Title: RD21C, Probable cysteine protease RD21C, Arabidopsis thaliana [Q9LT78]

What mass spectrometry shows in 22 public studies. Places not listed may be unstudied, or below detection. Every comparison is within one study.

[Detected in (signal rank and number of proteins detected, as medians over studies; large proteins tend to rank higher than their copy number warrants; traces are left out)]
  root: no. 740 of 4800 (7 studies, 160 to 2400)
  seedling: no. 1300 of 5000 (10 studies, middle half 850 to 1900)
  whole plant: no. 2600 of 4800 (2 studies, 2600 to 2700)

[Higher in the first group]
  carbon starvation vs control with carbon — Arabidopsis thaliana Col-0 plants — 5.1-fold (n=4)
  nitrogen starvation vs control with nitrogen — Arabidopsis thaliana Col-0 plants — 2.1-fold (n=4)
  carbon starvation vs control with carbon, in atg5 knockout — Arabidopsis thaliana plants — 5.8-fold (n=4)
  nitrogen starvation vs control with nitrogen, in atg5 knockout — Arabidopsis thaliana plants — 1.9-fold (n=4); this study has 4 more such comparisons

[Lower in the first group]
  Cvi-0 vs Col-0, imbibed seeds, monosomal fraction — seeds of Arabidopsis thaliana accession Cvi-0 vs seeds of Arabidopsis thaliana accession Col-0 — 4.2-fold (n=3)
  lon1-1 mutant vs wild type Col-0 — 8-day-old dark-grown seedlings of Arabidopsis thaliana — 1.9-fold (n=3)
  var1-1 mutant vs wild type, under cold stress at 12 °C — whole Arabidopsis thaliana plants — 2.3-fold (n=3)

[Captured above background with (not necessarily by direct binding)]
  GFP-FREE1 pull-down vs GFP alone — anti-GFP pull-downs from Arabidopsis thaliana seedlings — quantified only in GFP-FREE1 (n=3)
  RGA-TurboID pull-down vs GFP-TurboID control — streptavidin pull-downs from Arabidopsis thaliana seedlings expressing RGA-TurboID vs streptavidin pull-downs from Arabidopsis thaliana seedlings expressing GFP-TurboID — 2.1-fold (n=3)